**PA3613 Xylulose 5-phosphate/Fructose 6-phosphate phosphoketolase N-terminal domain-containing protein in Pseudomonas aeruginosa**

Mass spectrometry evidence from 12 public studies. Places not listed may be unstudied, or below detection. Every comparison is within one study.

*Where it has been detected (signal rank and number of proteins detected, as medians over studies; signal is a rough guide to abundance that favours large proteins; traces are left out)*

- cultured cells (Pseudomonas aeruginosa with Pseudomonas phage WCHPA-P1) | #220 of 3400 (1 study)
- cultured cells | #710 of 2800 (10 studies, middle half 390 to 850)
- cultured cells (Pseudomonas aeruginosa with Pseudomonas phage phiKZ) | #1000 of 3000 (2 studies, 890 to 1200)
- intracellular in epithelial cells (Pseudomonas aeruginosa with Homo sapiens) | #1900 of 4200 (1 study)

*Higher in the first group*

- Pseudomonas aeruginosa clinical isolate LESB58 grown in cation-adjusted Mueller-Hinton broth | hydrogen peroxide (2 h) vs untreated 2 h control | 2.1× (n=4)
- Pseudomonas aeruginosa cultured in LB medium to early stationary phase | oxaborole-resistant mutant 5 vs wild type | 1.6× (n=4)
- Pseudomonas aeruginosa cultured in LB medium to early stationary phase | oxaborole-resistant mutant 7 vs wild type | 1.6× (n=4)
- Pseudomonas aeruginosa cultured in LB medium to early stationary phase | oxaborole-resistant mutant 10 vs wild type | 1.6× (n=4)
- Pseudomonas aeruginosa cultured in LB medium to early stationary phase | oxaborole-resistant mutant 11 vs wild type | 1.6× (n=4)

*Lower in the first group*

- Pseudomonas aeruginosa clinical isolate LESB58 grown in cation-adjusted Mueller-Hinton broth | carbenicillin (4 h) vs untreated 4 h control | 2.3× (n=4)